guaA (GMP synthase [glutamine-hydrolyzing]), Escherichia coli [P04079]

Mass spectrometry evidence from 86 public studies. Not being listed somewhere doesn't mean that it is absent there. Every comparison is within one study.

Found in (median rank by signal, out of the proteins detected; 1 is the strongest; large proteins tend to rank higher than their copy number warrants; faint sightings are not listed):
* cultured cells (Escherichia coli with Escherichia virus T7)  no. 110 of 2700 (1 study)
* adhered cells  no. 110 of 1000 (1 study)
* cultured cells (Escherichia coli with Piromyces finnis)  no. 150 of 1600 (1 study)
* cultured cells  no. 170 of 1600 (70 studies, middle half 140 to 240)
* biofilm  no. 260 of 2100 (2 studies, 210 to 320)
* cultured cells (Escherichia coli with Eggerthella lenta)  no. 210 of 1300 (1 study)
* cultured cells (Escherichia coli with Escherichia phage hildybeyeler)  no. 280 of 2400 (1 study)
* SNU-C5 cells (Homo sapiens with Escherichia coli)  no. 2800 of 9100 (1 study)

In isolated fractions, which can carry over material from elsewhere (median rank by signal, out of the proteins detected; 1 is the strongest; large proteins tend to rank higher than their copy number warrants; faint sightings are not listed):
* culture medium (Escherichia phage lambda with Escherichia coli)  no. 100 of 1500 (1 study)
* cultured cells, insoluble fraction  no. 97 of 1100 (3 studies, 89 to 310)
* cultured cells, soluble high molecular weight fraction  no. 130 of 1800 (1 study)
* cultured cells, 30S ribosomal particles  no. 100 of 1000 (1 study)
* cultured cells, 20S particles  no. 130 of 1100 (1 study)
* cultured cells, soluble fraction  no. 220 of 2100 (1 study)
* cultured cells, Tris-soluble fraction  no. 160 of 830 (1 study)
* cultured cells, membrane vesicles, gradient fraction 10  no. 200 of 1100 (1 study)
* cultured cells, OOPS interphase  no. 190 of 1100 (1 study)
* cultured cells, membrane vesicles  no. 240 of 1500 (1 study)
* cultured cells, membrane vesicles, gradient fraction 8  no. 270 of 2000 (1 study)
* cultured cells, 40S particles  no. 200 of 1000 (1 study)
* cultured cells, membrane vesicles, gradient fraction 7  no. 310 of 2000 (1 study)
* cultured cells, membrane vesicles, gradient fraction 11  no. 310 of 1900 (1 study)
* cultured cells, protein aggregates  no. 410 of 2400 (1 study)
* cultured cells, membranes  no. 380 of 2000 (1 study)
* cultured cells, 50S ribosomal particles  no. 250 of 860 (1 study)
* cultured cells, membrane vesicles, gradient fraction 6  no. 390 of 2000 (1 study)
* cultured cells, inclusion bodies  no. 320 of 1100 (1 study)
* cultured cells, membrane vesicles, gradient fraction 5  no. 460 of 2000 (1 study)
* cultured cells, membrane vesicles, gradient fraction 4  no. 460 of 2000 (1 study)
* cultured cells, membrane vesicles, gradient fraction 3  no. 460 of 1600 (1 study)

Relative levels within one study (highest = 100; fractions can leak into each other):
* fractions of cultured cells: membrane vesicles, gradient fraction 8 100, membrane vesicles 97, membrane vesicles, gradient fraction 10 86, membrane vesicles, gradient fraction 11 83, down to membrane vesicles, gradient fraction 3 57
* fractions of cultured cells: Tris-soluble fraction 100, Tris/SDS-soluble fraction 3

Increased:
* pta mutant vs wild type, in Escherichia coli cells: 1.6-fold (n=3)
* 90 min outgrowth vs stationary phase (0 min), in Escherichia coli K-12 cells growing in LB: 3.5-fold (n=2)
* exponential phase vs lag phase, in Escherichia coli K-12 DH5α cells grown in M9LB medium: 1.4-fold (n=3)
* hfq deletion vs wild type, in Escherichia coli K-12 MG1655 cells grown in Gutnick minimal medium and nitrogen-starved for 24 h: 1.4-fold (n=3)
* glucose plus casamino acids vs glucose only, strain LY177, in Escherichia coli cells grown in M9 minimal medium: 1.7-fold (n=3)
* EPEC-0 infection (2 h) vs uninfected, in human SNU-C5 colorectal cancer cells: 7.4-fold (n=2)
* EPEC-1 infection (2 h) vs uninfected, in human SNU-C5 colorectal cancer cells: 33-fold (n=2)
* EPEC-2 infection (2 h) vs uninfected, in human SNU-C5 colorectal cancer cells: 28-fold (n=2)
* EPEC-1 TirAA infection (2 h) vs uninfected, in human SNU-C5 colorectal cancer cells: 41-fold (n=2)

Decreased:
* early stationary phase vs exponential phase, in Escherichia coli K-12 DH5α cells grown in M9LB medium: 1.5-fold (n=3)
* early stationary phase vs exponential phase, in OOPS interphase (protein-RNA adducts) from UV-cross-linked Escherichia coli K-12 DH5α cells grown in M9LB medium: 1.5-fold (n=3)
* sdsR deletion vs wild type, in Escherichia coli K-12 MG1655 cells grown in Gutnick minimal medium and nitrogen-starved for 24 h: 1.7-fold (n=3)
* tusA deletion vs wild type, in Escherichia coli BW25113 cells grown anaerobically in LB with nitrate: 1.8-fold (n=3)
* mnmA deletion vs wild type, in Escherichia coli BW25113 cells grown anaerobically in LB with nitrate: 2-fold (n=3)
* K4M* strain vs K4e parental strain, during mevalonate production, in engineered formatotrophic Escherichia coli K4 strains carrying the mevalonate pathway plasmid: 1.6-fold (n=4)
* evolved K4Me1 vs K4e parental strain, during mevalonate production, in engineered formatotrophic Escherichia coli K4 strains carrying the mevalonate pathway plasmid: 1.6-fold (n=4)
* evolved clones after 18 rounds of adaptive evolution vs starting unevolved strain, in engineered fermentation-deficient Escherichia coli CM15 strain expressing the rBOX fatty-alcohol pathway, grown on glucose in M9 medium: 1.5-fold (n=3)

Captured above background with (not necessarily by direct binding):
* Ap4A photoaffinity probe with UV vs beads only, in streptavidin pull-downs from wild-type Escherichia coli cell lysate: 47-fold (n=3)
* Ap4A photoaffinity probe vs control compound con-1, in streptavidin pull-downs from wild-type Escherichia coli cell lysate: 110-fold (n=3)
* Ap4A photoaffinity probe with UV vs without UV, in streptavidin pull-downs from wild-type Escherichia coli cell lysate: 20-fold (n=3)
* phosphohistidine analog probe pull-down vs methyl control probe pull-down, in photoaffinity probe streptavidin pull-downs from Escherichia coli K-12 lysate: 2.2-fold (n=3)

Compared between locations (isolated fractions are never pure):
* Tris/SDS-soluble fraction vs Tris-soluble fraction, in Escherichia coli K-12 MG1655 cells grown in LB to early stationary phase: 34-fold lower (n=3)
* outer membrane vesicles vs parent whole bacteria, in Escherichia coli cultured cells: 11-fold lower (n=3)